**gad-3 (Probable aldehyde oxidase gad-3), Caenorhabditis elegans**

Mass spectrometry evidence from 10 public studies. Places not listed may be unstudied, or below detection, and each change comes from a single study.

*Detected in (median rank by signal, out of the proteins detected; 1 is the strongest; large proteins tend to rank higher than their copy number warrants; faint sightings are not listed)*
• young adult	rank 2400 of 5200 (2 studies, 2300 to 2600)
• whole body	rank 3200 of 5300 (3 studies, 3100 to 4100)
• whole animal	rank 3400 of 5500 (2 studies, 2900 to 3800)
• L4 larva	rank 3900 of 6000 (1 study)

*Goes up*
• whole adult C. elegans worms; day 5 vs day 1 of adulthood, wild type: 2.3× (n=4)
• whole adult Caenorhabditis elegans worms fed E. coli HT115; tif-1A RNAi vs control RNAi at adult day 12: 2.1× (n=5)
• 1-day-old adult Caenorhabditis elegans wild-type worms; cisplatin (300 ug/ml, 6 h) vs untreated: 1.4× (n=4)

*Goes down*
• whole daf-2(e1370) mutant Caenorhabditis elegans larvae; L3 larvae (exiting dauer) vs dauer larvae: quantified only in dauer (n=3)
• whole adult Caenorhabditis elegans worms fed E. coli HT115; adult day 12 vs adult day 2, both control RNAi: 2.3× (n=5)